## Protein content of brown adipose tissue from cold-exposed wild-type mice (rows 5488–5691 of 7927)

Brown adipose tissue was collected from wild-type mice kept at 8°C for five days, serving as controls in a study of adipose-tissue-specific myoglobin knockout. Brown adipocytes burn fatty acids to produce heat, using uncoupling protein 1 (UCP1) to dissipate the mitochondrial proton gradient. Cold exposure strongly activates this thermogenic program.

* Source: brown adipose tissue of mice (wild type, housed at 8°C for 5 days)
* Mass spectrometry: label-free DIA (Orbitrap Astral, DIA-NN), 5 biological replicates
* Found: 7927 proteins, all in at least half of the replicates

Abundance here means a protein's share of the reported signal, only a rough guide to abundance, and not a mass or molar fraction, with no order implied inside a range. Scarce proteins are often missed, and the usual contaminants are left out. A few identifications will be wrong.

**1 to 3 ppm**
* Aagab, Alpha- and gamma-adaptin-binding protein p34 [Q8R2R3]
* Ablim2, Actin-binding LIM protein 2 [Q8BL65]
* Adgre1, Adhesion G protein-coupled receptor E1 [Q61549]
* Agpat4, 1-acyl-sn-glycerol-3-phosphate acyltransferase delta [Q8K4X7]
* Agpat5, 1-acyl-sn-glycerol-3-phosphate acyltransferase epsilon [Q9D1E8]
* Aif1, Allograft inflammatory factor 1 [O70200]
* Alg10b, Dol-P-Glc:Glc(2)Man(9)GlcNAc(2)-PP-Dol alpha-1,2-glucosyltransferase [Q3UGP8]
* Ankzf1, tRNA endonuclease ANKZF1 [Q80UU1]
* Apaf1, Apoptotic protease-activating factor 1 [O88879]
* B4galt5, Beta-1,4-galactosyltransferase 5 [Q9JMK0]
* Basp1, Brain acid soluble protein 1 [Q91XV3]
* Bnip2, BCL2/adenovirus E1B 19 kDa protein-interacting protein 2 [O54940]
* Bod1l, Biorientation of chromosomes in cell division protein 1-like 1 [E9Q6J5]
* Brd2, Bromodomain-containing protein 2 [Q7JJ13]
* C1qtnf3, Complement C1q tumor necrosis factor-related protein 3 [Q9ES30]
* C1rl, Complement C1r subcomponent-like protein [Q3UZ09]
* Cachd1, VWFA and cache domain-containing protein 1 [Q6PDJ1]
* Capn7, Calpain-7 [Q9R1S8]
* Casp9, Caspase-9 [Q8C3Q9]
* Cblb, E3 ubiquitin-protein ligase CBL-B [Q3TTA7]
* Ccdc134, Coiled-coil domain-containing protein 134 [Q8C7V8]
* Ccdc28b, Coiled-coil domain-containing protein 28B [Q8CEG5]
* Ccdc50, Coiled-coil domain-containing protein 50 [Q810U5]
* Ccdc9b, Coiled-coil domain-containing protein 9B [A3KGF9]
* Cdk7, Cyclin-dependent kinase 7 [Q03147]
* Cdk9, Cyclin-dependent kinase 9 [Q99J95]
* Chuk, Inhibitor of nuclear factor kappa-B kinase subunit alpha [Q60680]
* Clcn3, H(+)/Cl(-) exchange transporter 3 [P51791]
* Clns1a, Methylosome subunit pICln [Q61189]
* Cmip, C-Maf-inducing protein [Q9D486]
* Cnst, Consortin [Q8CBC4]
* Cox19, Cytochrome c oxidase assembly protein COX19 [Q8K0C8]
* Cpeb4, Cytoplasmic polyadenylation element-binding protein 4 [Q7TN98]
* Crybg3, Beta/gamma crystallin domain-containing protein 3 [Q80W49]
* Ctif, CBP80/20-dependent translation initiation factor [Q6PEE2]
* Cuedc1, CUE domain-containing protein 1 [Q8R3V6]
* Cyp2u1, Cytochrome P450 2U1 [Q9CX98]
* Cyth4, Cytohesin-4 [Q80YW0]
* Ddr2, Discoidin domain-containing receptor 2 [Q62371]
* Ddx20, Probable ATP-dependent RNA helicase DDX20 [Q9JJY4]
* Dennd3, DENN domain-containing protein 3 [A2RT67]
* Dhps, Deoxyhypusine synthase [Q3TXU5]
* Dnaaf5, Dynein axonemal assembly factor 5 [B9EJR8]
* Dnajc4, DnaJ homolog subfamily C member 4 [Q9D844]
* Dr1, Protein Dr1 [Q91WV0]
* Dstyk, Dual serine/threonine and tyrosine protein kinase [Q6XUX1]
* Dtx2, Probable E3 ubiquitin-protein ligase DTX2 [Q8R3P2]
* Eef2k, Eukaryotic elongation factor 2 kinase [O08796]
* Enah, Protein enabled homolog [Q03173]
* Epg5, Ectopic P granules protein 5 homolog [Q80TA9]
* Ephb2, Ephrin type-B receptor 2 [P54763]
* Erh, Enhancer of rudimentary homolog [P84089]
* Etfbkmt, Electron transfer flavoprotein beta subunit lysine methyltransferase [Q80ZM3]
* Fam3a, Protein FAM3A [Q9D8T0]
* Fbh1, F-box DNA helicase 1 [Q8K2I9]
* Fcer1g, High affinity immunoglobulin epsilon receptor subunit gamma [P20491]
* Fhip1b, FHF complex subunit HOOK-interacting protein 1B [Q3U2I3]
* Fxn, Frataxin, mitochondrial [O35943]
* Gabarapl1, Gamma-aminobutyric acid receptor-associated protein-like 1 [Q8R3R8]
* Gap43, Neuromodulin [P06837]
* Gask1b, Golgi-associated kinase 1B [Q3UPI1]
* Gimap9, GTPase IMAP family member 9 [G3X987]
* Glce, D-glucuronyl C5-epimerase [Q9EPS3]
* Gnptab, N-acetylglucosamine-1-phosphotransferase subunits alpha/beta [Q69ZN6]
* Gstm7, Glutathione S-transferase Mu 7 [Q80W21]
* Habp4, Intracellular hyaluronan-binding protein 4 [Q9JKS5]
* Hcn2, Potassium/sodium hyperpolarization-activated cyclic nucleotide-gated channel 2 [O88703]
* Hykk, Hydroxylysine kinase [Q5U5V2]
* Idnk, Probable gluconokinase [Q8R0J8]
* Ipo13, Importin-13 [Q8K0C1]
* Irf2bpl, Probable E3 ubiquitin-protein ligase IRF2BPL [Q8K3X4]
* Irf9, Interferon regulatory factor 9 [Q61179]
* Jmjd7, Bifunctional peptidase and (3S)-lysyl hydroxylase Jmjd7 [P0C872]
* Kcnab2, Voltage-gated potassium channel subunit beta-2 [P62482]
* Kntc1, Kinetochore-associated protein 1 [Q8C3Y4]
* Kpna2, Importin subunit alpha-1 [P52293]
* Krit1, Krev interaction trapped protein 1 [Q6S5J6]
* Lgalsl, Galectin-related protein [Q8VED9]
* Lpcat1, Lysophosphatidylcholine acyltransferase 1 [Q3TFD2]
* Lrch1, Leucine-rich repeat and calponin homology domain-containing protein 1 [P62046]
* Malsu1, Mitochondrial assembly of ribosomal large subunit protein 1 [Q9CWV0]
* Mbd2, Methyl-CpG-binding domain protein 2 [Q9Z2E1]
* Mcm3ap, Germinal-center associated nuclear protein [Q9WUU9]
* Mcpt4, Mast cell protease 4 [P21812]
* Med24, Mediator of RNA polymerase II transcription subunit 24 [Q99K74]
* Mest, Mesoderm-specific transcript protein [Q07646]
* Mettl1, tRNA (guanine-N(7)-)-methyltransferase [Q9Z120]
* Mfsd5, Molybdate-anion transporter [Q921Y4]
* Mgme1, Mitochondrial genome maintenance exonuclease 1 [Q9CXC3]
* Micall2, MICAL-like protein 2 [Q3TN34]
* Minpp1, Multiple inositol polyphosphate phosphatase 1 [Q9Z2L6]
* Mlxipl, Carbohydrate-responsive element-binding protein [Q99MZ3]
* Mon1b, Vacuolar fusion protein MON1 homolog B [Q8BMQ8]
* Mpo, Myeloperoxidase [P11247]
* Mpzl2, Myelin protein zero-like protein 2 [O70255]
* Mrto4, mRNA turnover protein 4 homolog [Q9D0I8]
* Mterf4, Transcription termination factor 4, mitochondrial [Q8BVN4]
* Myo7a, Unconventional myosin-VIIa [P97479]
* Myot, Myotilin [Q9JIF9]
* Napsa, Napsin-A [O09043]
* Nedd9, Enhancer of filamentation 1 [O35177]
* Nf2, Merlin [P46662]
* Nhej1, Non-homologous end-joining factor 1 [Q3KNJ2]
* Notch2, Neurogenic locus notch homolog protein 2 [O35516]
* Ntan1, Protein N-terminal asparagine amidohydrolase [Q64311]
* Nucb2, Nucleobindin-2 [P81117]
* Otulin, Ubiquitin thioesterase otulin [Q3UCV8]
* P01786, Ig heavy chain V region MOPC 47A
* Paqr4, Progestin and adipoQ receptor family member 4 [Q9JJE4]
* Pcp4l1, Purkinje cell protein 4-like protein 1 [Q6W8Q3]
* Pdcl, Phosducin-like protein [Q9DBX2]
* Pdlim4, PDZ and LIM domain protein 4 [P70271]
* Pfdn1, Prefoldin subunit 1 [Q9CWM4]
* Piezo1, Piezo-type mechanosensitive ion channel component 1 [E2JF22]
* Pik3ca, Phosphatidylinositol 4,5-bisphosphate 3-kinase catalytic subunit alpha isoform [P42337]
* Plcl2, Inactive phospholipase C-like protein 2 [Q8K394]
* Pld2, Phospholipase D2 [P97813]
* Plekha2, Pleckstrin homology domain-containing family A member 2 [Q9ERS5]
* Plekhm1, Pleckstrin homology domain-containing family M member 1 [Q7TSI1]
* Pls1, Plastin-1 [Q3V0K9]
* Pomgnt2, Protein O-linked-mannose beta-1,4-N-acetylglucosaminyltransferase 2 [Q8BW41]
* Prkch, Protein kinase C eta type [P23298]
* Prkd1, Serine/threonine-protein kinase D1 [Q62101]
* Prorp, Mitochondrial ribonuclease P catalytic subunit [Q8JZY4]
* Ptdss1, Phosphatidylserine synthase 1 [Q99LH2]
* Pwwp3a, PWWP domain-containing DNA repair factor 3A [Q6DID5]
* Pycard, Apoptosis-associated speck-like protein containing a CARD [Q9EPB4]
* Rab43, Ras-related protein Rab-43 [Q8CG50]
* Rap2a, Ras-related protein Rap-2a [Q80ZJ1]
* Rapgef2, Rap guanine nucleotide exchange factor 2 [Q8CHG7]
* Rcan1, Calcipressin-1 [Q9JHG6]
* Retreg2, Reticulophagy regulator 2 [Q6NS82]
* Rgs10, Regulator of G-protein signaling 10 [Q9CQE5]
* Rgs3, Regulator of G-protein signaling 3 [Q9DC04]
* Ric3, Protein RIC-3 [Q8BPM6]
* Rilp, Rab-interacting lysosomal protein [Q5ND29]
* Rilpl1, RILP-like protein 1 [Q9JJC6]
* Ripk2, Receptor-interacting serine/threonine-protein kinase 2 [P58801]
* Rnf135, E3 ubiquitin-protein ligase RNF135 [Q9CWS1]
* Rnf20, E3 ubiquitin-protein ligase BRE1A [Q5DTM8]
* Saal1, Protein SAAL1 [Q9D2C2]
* Scai, Protein SCAI [Q8C8N2]
* Selenok, Selenoprotein K [Q9JLJ1]
* Sema4b, Semaphorin-4B [Q62179]
* Serinc3, Serine incorporator 3 [Q9QZI9]
* Sgk2, Serine/threonine-protein kinase Sgk2 [Q9QZS5]
* Sgpp1, Sphingosine-1-phosphate phosphatase 1 [Q9JI99]
* Sh2b1, SH2B adapter protein 1 [Q91ZM2]
* Shroom4, Protein Shroom4 [Q1W617]
* Slco2a1, Solute carrier organic anion transporter family member 2A1 [Q9EPT5]
* Smg7, Nonsense-mediated mRNA decay factor SMG7 [Q5RJH6]
* Snx21, Sorting nexin-21 [Q3UR97]
* Spg11, Spatacsin [Q3UHA3]
* Stard3, StAR-related lipid transfer protein 3 [Q61542]
* Sting1, Stimulator of interferon genes protein [Q3TBT3]
* Stn1, CST complex subunit STN1 [Q8K2X3]
* Sumf2, Inactive C-alpha-formylglycine-generating enzyme 2 [Q8BPG6]
* Syt1, Synaptotagmin-1 [P46096]
* Tars3, Threonine--tRNA ligase 2, cytoplasmic [Q8BLY2]
* Tbxas1, Thromboxane-A synthase [P36423]
* Thsd7a, Thrombospondin type-1 domain-containing protein 7A [Q69ZU6]
* Tnrc6b, Trinucleotide repeat-containing gene 6B protein [Q8BKI2]
* Tor3a, Torsin-3A [Q9ER38]
* Traf2, TNF receptor-associated factor 2 [P39429]
* Trafd1, TRAF-type zinc finger domain-containing protein 1 [Q3UDK1]
* Trip4, Activating signal cointegrator 1 [Q9QXN3]
* Tsr1, Pre-rRNA-processing protein TSR1 homolog [Q5SWD9]
* Tubgcp2, Gamma-tubulin complex component 2 [Q921G8]
* Tubgcp3, Gamma-tubulin complex component 3 [P58854]
* Txndc15, Thioredoxin domain-containing protein 15 [Q6P6J9]
* Ubac2, Ubiquitin-associated domain-containing protein 2 [Q8R1K1]
* Ubap2, Ubiquitin-associated protein 2 [Q91VX2]
* Ube2e2, Ubiquitin-conjugating enzyme E2 E2 [Q91W82]
* Ube3b, Ubiquitin-protein ligase E3B [Q9ES34]
* Unc13b, Protein unc-13 homolog B [Q9Z1N9]
* Utp4, U3 small nucleolar RNA-associated protein 4 homolog [Q8R2N2]
* Wls, Protein wntless homolog [Q6DID7]
* Yap1, Transcriptional coactivator YAP1 [P46938]
* Yrdc, Threonylcarbamoyl-AMP synthase [Q3U5F4]
* Zfand2b, AN1-type zinc finger protein 2B [Q91X58]
* Znrd2, Protein ZNRD2 [P56873]

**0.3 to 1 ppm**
* Alg13, UDP-N-acetylglucosamine transferase subunit ALG13 [Q9D8C3]
* Amotl2, Angiomotin-like protein 2 [Q8K371]
* Dnttip1, Deoxynucleotidyltransferase terminal-interacting protein 1 [Q99LB0]
* Gpn1, GPN-loop GTPase 1 [Q8VCE2]
* Mettl15, 12S rRNA N(4)-cytidine methyltransferase METTL15 [Q9DCL4]
* Mta3, Metastasis-associated protein MTA3 [Q924K8]
* Myorg, Myogenesis-regulating glycosidase [Q69ZQ1]
* Nab1, NGFI-A-binding protein 1 [Q61122]
* Nck2, Cytoplasmic protein NCK2 [O55033]
* Nipbl, Nipped-B-like protein [Q6KCD5]
* Ntmt1, N-terminal Xaa-Pro-Lys N-methyltransferase 1 [Q8R2U4]
* P01807, Ig heavy chain V region X44
* P2rx7, P2X purinoceptor 7 [Q9Z1M0]
* Pbrm1, Protein polybromo-1 [Q8BSQ9]
* Rbl2, Retinoblastoma-like protein 2 [Q64700]
* Riok3, Serine/threonine-protein kinase RIO3 [Q9DBU3]
* Sirt1, NAD-dependent protein deacetylase sirtuin-1 [Q923E4]
* Slc43a1, Large neutral amino acids transporter small subunit 3 [Q8BSM7]
* St3gal5, Lactosylceramide alpha-2,3-sialyltransferase [O88829]
* Tbc1d10b, TBC1 domain family member 10B [Q8BHL3]
* Thtpa, Thiamine-triphosphatase [Q8JZL3]
* Zc3h11a, Zinc finger CCCH domain-containing protein 11A [Q6NZF1]
* Zfyve21, Zinc finger FYVE domain-containing protein 21 [Q8VCM3]